Title: ARO2 – Armadillo repeat only 2 in Arabidopsis thaliana

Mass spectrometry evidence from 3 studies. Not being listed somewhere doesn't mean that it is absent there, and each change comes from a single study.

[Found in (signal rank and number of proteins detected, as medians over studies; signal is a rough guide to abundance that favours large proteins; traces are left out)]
whole plant [#3900 of 10000 (1 study)]
root [#3100 of 4800 (1 study)]

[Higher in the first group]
seeds of Arabidopsis thaliana accession Col-0; imbibed (48 h) vs after-ripened seeds, monosomal fraction: quantified only in Col IM mono (n=3)

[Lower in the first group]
seeds of Arabidopsis thaliana accession Cvi-0 vs seeds of Arabidopsis thaliana accession Col-0; Cvi-0 vs Col-0, imbibed seeds, monosomal fraction: 6.6x (n=3)
seeds of Arabidopsis thaliana accession Cvi-0 vs seeds of Arabidopsis thaliana accession Col-0; Cvi-0 vs Col-0, imbibed seeds, polysomal fraction: 2.4x (n=3)